## Cyp4f16 – Cytochrome P450 CYP4F16, Mus musculus [Q99N17]

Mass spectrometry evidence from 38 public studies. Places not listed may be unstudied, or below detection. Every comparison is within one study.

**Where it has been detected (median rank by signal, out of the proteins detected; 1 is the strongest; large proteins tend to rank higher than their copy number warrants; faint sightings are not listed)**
spinal cord stem cell cultures | no. 1200 of 7700 (1 study)
ileum | no. 1900 of 6100 (1 study)
intestinal epithelial cells | no. 2900 of 7300 (1 study)
proximal colon | no. 2600 of 5900 (1 study)
distal colon | no. 2600 of 6000 (1 study)
kidney tubules | no. 2700 of 6100 (2 studies, 2200 to 3300)
bone marrow monocytes | no. 2500 of 4100 (1 study)
small intestine epithelium | no. 2700 of 4900 (1 study)
splenic red pulp macrophages | no. 3300 of 6400 (1 study)
hepatoma cells | no. 3900 of 8600 (1 study)
preosteoclasts | no. 3200 of 5600 (1 study)
intestine | no. 3800 of 7800 (2 studies, 3300 to 4300)
AML cells | no. 3400 of 5600 (1 study)
bone marrow inflammatory monocytes | no. 3800 of 6700 (1 study)
MIN6 cells | no. 4300 of 8300 (1 study)
stomach | no. 4300 of 7700 (1 study)
blood myeloid cells | no. 3800 of 6000 (1 study)
kidney | no. 4100 of 6800 (1 study)
fibroblasts | no. 4600 of 7900 (1 study)
pancreatic islets | no. 4400 of 7000 (2 studies, 3700 to 5100)
brain endothelial cells | no. 4600 of 7200 (1 study)
ML-1 cells | no. 4600 of 7100 (1 study)
C2C12 cells | no. 4700 of 7200 (1 study)
gonadal white adipocytes | no. 4900 of 7600 (1 study)
embryonic stem cells | no. 4800 of 7200 (1 study)
spleen | no. 5200 of 8300 (1 study)
embryonic fibroblasts | no. 5200 of 7700 (1 study)
lung | no. 5500 of 7900 (1 study)

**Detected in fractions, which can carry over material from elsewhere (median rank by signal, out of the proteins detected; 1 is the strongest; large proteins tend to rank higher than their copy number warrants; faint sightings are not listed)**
intestine, integral membranes | no. 350 of 1900 (1 study)

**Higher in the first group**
day 3 vs day 0 of reprogramming, wild-type — mouse embryonic fibroblasts and early iPSC colonies during reprogramming with Yamanaka factors — 2-fold (n=3)
Ctu1 knockout vs control, both with 50 nM rapamycin — mouse EPP2 pancreatic cancer cells with doxycycline-induced Cas9 — 1.6-fold (n=5)
50 nM rapamycin (40 h) vs DMSO in Ctu1 knockout cells — mouse EPP2 pancreatic cancer cells with doxycycline-induced Cas9 — 1.9-fold (n=5)
50 nM rapamycin (40 h) vs DMSO in Elp3 knockout cells — mouse EPP2 pancreatic cancer cells with doxycycline-induced Cas9 — 1.6-fold (n=5)
120 h vs 0 h — mouse embryonic stem cell-derived gastruloids — quantified only in 120 h (n=3)
CDAHFD vs regular chow — liver of mice — 1.5-fold (n=6)
bleomycin vs saline, in Vcan heterozygous mice — lung tissue of mice — 2.1-fold (n=3)
32 °C vs 37 °C, both in 350 mOsm/l medium — quiescent primary lung fibroblasts from mice, grown to confluence in culture — 1.5-fold (n=2)
tirapazamine-resistant subline (kept in 5 µM tirapazamine) vs parental line — mouse MH22a hepatoma cells — 1.7-fold (n=3)
beta-cell Vps41 knockout vs floxed control — pancreatic islets of female mice — 2.1-fold (n=3)
4 weeks vs 1 week of age — spleen of C57BL/6J mice — quantified only in 4 weeks (n=10)

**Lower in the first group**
CYLD-deficient vs wild-type, day 4 of reprogramming — mouse embryonic fibroblasts and early iPSC colonies during reprogramming with Yamanaka factors — 2.2-fold (n=3)
48 h of epiblast-like cell induction vs untreated — mouse embryonic stem cells (E14TG2a) differentiated towards epiblast-like cells — 4.8-fold (n=4)
72 h of epiblast-like cell induction vs untreated — mouse embryonic stem cells (E14TG2a) differentiated towards epiblast-like cells — 2.8-fold (n=4)
LPS (24 h) vs untreated, in wild type cells — immortalized adult-derived mouse microglial (IMG) cells — 1.5-fold (n=3)
wild-type Citrobacter rodentium infection vs uninfected — intestinal epithelial cells isolated from the colon of mice — 1.6-fold (n=2)
4 weeks vs 1 week of age — kidney of C57BL/6J mice — 1.8-fold (n=10)
low arginine vs normal arginine medium, both with GCN2iB — mouse MBEC4 brain microvascular endothelial cells — 2.3-fold (n=3)